# D2HGDH, D-2-hydroxyglutarate dehydrogenase, Equus caballus

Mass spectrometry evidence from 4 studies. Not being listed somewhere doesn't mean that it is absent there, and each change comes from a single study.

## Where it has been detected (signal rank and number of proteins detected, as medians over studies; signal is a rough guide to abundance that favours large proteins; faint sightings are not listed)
- left ventricle | no. 1200 of 3600 (2 studies, 1200 to 1300)
- right ventricle | no. 1700 of 4600 (1 study)
- right atrium | no. 1600 of 3900 (2 studies, 1500 to 1800)
- left atrium | no. 1500 of 3100 (3 studies, 1300 to 1500)
- superficial digital flexor tendon | no. 3100 of 4600 (1 study)